## Metabolites identified in mouse colon

Female mice were given one intraperitoneal dose of ampicillin, vancomycin or saline and were dissected one or six days afterwards. Colon sections were taken with their luminal contents still in place, extracted in methanol and profiled by positive-mode LC-MS/MS. Samples from all treatments and time points are combined here.

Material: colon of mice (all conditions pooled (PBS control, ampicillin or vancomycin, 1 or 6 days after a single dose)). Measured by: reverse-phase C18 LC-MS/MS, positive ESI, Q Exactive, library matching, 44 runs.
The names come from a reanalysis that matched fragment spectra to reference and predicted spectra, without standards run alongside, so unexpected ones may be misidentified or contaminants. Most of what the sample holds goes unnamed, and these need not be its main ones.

Metabolite	Runs identified in
Glycerophosphocholine	44/44
Glycyl-phenylalanine	28/44
Serylphenylalanine	27/44
Thr-Phe	20/44
CAR 2:0	18/44
Lithocholic acid	16/44
N6-Succinyladenosine	15/44
Valylphenylalanine	15/44
Spermine	13/44
Pantothenic acid	11/44
Riboflavin	9/44
Diferuloylputrescine	8/44
Phosphocholine	7/44
12-Ketolithocholic acid	5/44
Adenosine	4/44
Asp-Phe	4/44
Methionine	4/44
gamma-Glutamylmethionine	3/44
Gly-Tyr	3/44
S-Adenosylmethionine	3/44

Short phenylalanine-containing dipeptides such as Gly-Phe, Ser-Phe, Thr-Phe and Val-Phe are prominent. The bacterially derived secondary bile acid lithocholic acid appears alongside acetylcarnitine, spermine, pantothenate and riboflavin. Because the lumen was not flushed, some of these compounds may come from faecal contents and microbes rather than from host tissue. Each colon was cut into several sections that were run separately, so the runs come from fewer mice than their number suggests.